Capping actin protein, gelsolin like (CAPG), Chlorocebus sabaeus

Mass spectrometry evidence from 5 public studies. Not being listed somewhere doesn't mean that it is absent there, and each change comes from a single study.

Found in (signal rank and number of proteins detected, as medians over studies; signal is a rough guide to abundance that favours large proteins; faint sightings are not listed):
COS-7 cells  rank 560 of 7900 (1 study)
Vero E6 cells (Chlorocebus sabaeus with Severe acute respiratory syndrome coronavirus 2)  rank 520 of 4300 (4 studies, 240 to 2600)
Vero E6 cells  rank 1600 of 5100 (2 studies, 580 to 2600)